CAR 5:0-DC

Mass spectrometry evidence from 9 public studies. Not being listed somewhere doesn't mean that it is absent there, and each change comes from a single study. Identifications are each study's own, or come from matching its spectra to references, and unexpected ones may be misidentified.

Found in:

* blood plasma (Homo sapiens)  2 studies
* blood serum (Mus musculus)  2 studies
* liver (Mus musculus)  2 studies
* blood (Homo sapiens)  1 study
* GSC 8-11 cells (Homo sapiens)  1 study
* skeletal muscle (Homo sapiens)  1 study
* muscle (Homo sapiens)  1 study
* quadriceps muscle (Mus musculus)  1 study
* bone marrow (Mus musculus)  1 study
* kidney (Mus musculus)  1 study
* brain (Mus musculus)  1 study

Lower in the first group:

* brain of 15-17 week old mice | Aldh7a1 knockout vs wild type | 8.3-fold (n=3)